# 6-phosphogluconolactonase (pgl), Escherichia coli

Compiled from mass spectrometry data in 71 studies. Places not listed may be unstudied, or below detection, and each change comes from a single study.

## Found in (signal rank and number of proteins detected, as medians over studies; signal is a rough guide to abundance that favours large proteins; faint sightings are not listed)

* biofilm: no. 180 of 2100 (2 studies, 120 to 230)
* adhered cells: no. 140 of 1000 (1 study)
* cultured cells (Escherichia coli with Escherichia phage hildybeyeler): no. 220 of 2400 (1 study)
* cultured cells (Escherichia coli with Eggerthella lenta): no. 230 of 1300 (1 study)
* cultured cells (Escherichia coli with Escherichia virus T7): no. 460 of 2700 (1 study)
* cultured cells: no. 390 of 1700 (62 studies, middle half 300 to 510)
* SNU-C5 cells (Homo sapiens with Escherichia coli): no. 5300 of 9100 (1 study)

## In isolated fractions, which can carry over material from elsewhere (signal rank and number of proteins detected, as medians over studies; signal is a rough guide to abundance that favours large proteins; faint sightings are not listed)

* culture medium (Escherichia phage lambda with Escherichia coli): no. 160 of 1500 (1 study)
* cultured cells, soluble fraction: no. 190 of 2100 (1 study)
* cultured cells, cell surface: no. 200 of 700 (1 study)
* cultured cells, insoluble fraction: no. 490 of 2100 (1 study)

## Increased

* Escherichia coli K-12 DH5α cells grown in M9LB medium; early stationary phase vs exponential phase: 1.8x (n=3)
* OOPS interphase (protein-RNA adducts) from UV-cross-linked Escherichia coli K-12 DH5α cells grown in M9LB medium; early stationary phase vs exponential phase: 2.1x (n=3)
* human SNU-C5 colorectal cancer cells; EPEC-1 infection (2 h) vs uninfected: 15x (n=2)
* human SNU-C5 colorectal cancer cells; EPEC-2 infection (2 h) vs uninfected: 11x (n=2)
* human SNU-C5 colorectal cancer cells; EPEC-1 TirAA infection (2 h) vs uninfected: 17x (n=2)

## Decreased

* Escherichia coli MG1655 cells grown in LB; dnaKJ deletion vs wild type: 2x (n=2)
* Escherichia coli MG1655 cells grown in LB; dnaKJ and lon deletion vs wild type: 1.6x (n=2)
* Escherichia coli W3110 Δrha cells carrying a rhamnose-inducible expression vector, grown in LB; periplasmic hGH production (OmpA signal peptide) vs empty vector: 4.2x (n=3)
* Escherichia coli W3110 Δrha cells carrying a rhamnose-inducible expression vector, grown in LB; periplasmic hGH production (PhoA signal peptide) vs empty vector: 2.5x (n=3)
* Escherichia coli K-12 cells growing in LB; 90 min outgrowth vs stationary phase (0 min): 2.9x (n=2)
* Escherichia coli K-12 MG1655 cells grown in Gutnick minimal medium and nitrogen-starved for 24 h; hfq deletion vs wild type: 1.7x (n=3)
* Escherichia coli ATCC 25922 grown to early stationary phase in Mueller-Hinton broth; nitroxoline-resistant mutant M10 vs wild type: 2.1x (n=4)
* Escherichia coli BW25113 cells grown anaerobically in LB with nitrate; tusA deletion vs wild type: 3.6x (n=3)
* Escherichia coli BW25113 cells grown anaerobically in LB with nitrate; mnmA deletion vs wild type: 3.1x (n=3)
* Escherichia coli K-12 MG1655 cultures in minimal medium; 0.95 mM glyphosate from start (chronic) vs vehicle control: 1.5x (n=3)
* engineered formatotrophic Escherichia coli K4 strains carrying the mevalonate pathway plasmid; evolved K4Me2 vs K4e parental strain, during mevalonate production: 1.9x (n=4)
* Escherichia coli cells grown in M9 minimal medium; glucose plus casamino acids vs glucose only, strain LY177: 1.7x (n=3)